Bos taurus VIM – Vimentin

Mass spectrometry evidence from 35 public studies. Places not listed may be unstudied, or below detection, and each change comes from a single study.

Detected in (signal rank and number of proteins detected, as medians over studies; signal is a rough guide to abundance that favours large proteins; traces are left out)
arcuate nucleus  rank 1 of 4300 (1 study)
soft palate epithelial cells (Bos taurus with Foot-and-mouth disease virus)  rank 2 of 2400 (1 study)
myoblasts  rank 4 of 4800 (1 study)
MDBK cells  rank 4 of 3100 (1 study)
MDBK cells (Bos taurus with Caprine alphaherpesvirus 1)  rank 4 of 3100 (1 study)
granulosa cells  rank 5 of 4100 (1 study)
corpus luteum  rank 5 of 1700 (1 study)
testis  rank 9 of 4400 (1 study)
endometrial epithelial cells  rank 9 of 1700 (1 study)
kidney  rank 26 of 5200 (1 study)
anterior pituitary  rank 26 of 3800 (1 study)
rumen epithelium  rank 30 of 3000 (1 study)
foodcrust  rank 12 of 230 (1 study)
milk somatic cells  rank 36 of 1500 (1 study)
long bone  rank 9 of 90 (1 study)
cerebral cortex  rank 41 of 1200 (1 study)
milk  rank 52 of 410 (1 study)
oocytes  rank 78 of 700 (2 studies, 6 to 150)
rumen wall  rank 71 of 560 (1 study)
milk (Bos mutus with Bos taurus)  rank 68 of 410 (1 study)
skeletal muscle  rank 110 of 580 (2 studies, 110 to 120)
submandibular gland  rank 320 of 3100 (1 study)
blastocyst  rank 300 of 2300 (1 study)
embryo  rank 360 of 1700 (1 study)
longissimus thoracis muscle  rank 230 of 600 (1 study)
vitreous humor  rank 330 of 1200 (1 study)
8-12 cell embryo  rank 510 of 1600 (1 study)
4-6 cell embryo  rank 1000 of 1600 (1 study)

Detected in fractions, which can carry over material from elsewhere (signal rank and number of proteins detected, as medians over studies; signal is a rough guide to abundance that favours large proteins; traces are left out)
lens cortex, insoluble fraction  rank 2 of 1200 (1 study)
endometrium, decellularized extracellular matrix  rank 3 of 1900 (1 study)
ovarian medulla, decellularized extracellular matrix  rank 4 of 2200 (1 study)
ovarian cortex, decellularized extracellular matrix  rank 6 of 1900 (1 study)
oviduct, decellularized extracellular matrix  rank 7 of 2500 (1 study)
lens cortex, soluble fraction  rank 10 of 710 (1 study)
bone, guanidine HCl extract  rank 16 of 620 (1 study)
bone, hydroxylamine extract  rank 25 of 410 (1 study)
bone, hydroxylamine extract of residue  rank 27 of 290 (1 study)
articular cartilage, culture medium  rank 46 of 470 (1 study)
rod outer segments, membranes  rank 120 of 2900 (1 study)
heart, mitochondria  rank 140 of 3500 (1 study)
retinal rod outer segment discs, soluble fraction  rank 38 of 140 (1 study)
vitreous humor, extracellular vesicles  rank 230 of 970 (1 study)
liver, membranes  rank 260 of 1000 (1 study)

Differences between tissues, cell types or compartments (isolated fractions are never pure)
Bos taurus decellularized extracellular matrix | endometrium vs oviduct | 1.7-fold higher (n=10)
soluble fraction of lens cortex fiber cells from bovine lenses | outer cortex region 2 vs inner cortex | 2.4-fold higher (n=4)